# XP_023503887.1 – immunoglobulin lambda-1 light chain in Equus caballus

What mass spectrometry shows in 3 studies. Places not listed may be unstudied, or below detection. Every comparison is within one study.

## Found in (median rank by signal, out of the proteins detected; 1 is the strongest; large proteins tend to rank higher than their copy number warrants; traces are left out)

• conceptus	rank 77 of 730 (1 study)
• gluteal muscle	rank 140 of 310 (1 study)

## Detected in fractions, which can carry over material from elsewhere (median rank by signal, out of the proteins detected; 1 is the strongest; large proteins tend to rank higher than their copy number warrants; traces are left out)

• uterine fluid, extracellular vesicles	rank 78 of 950 (1 study)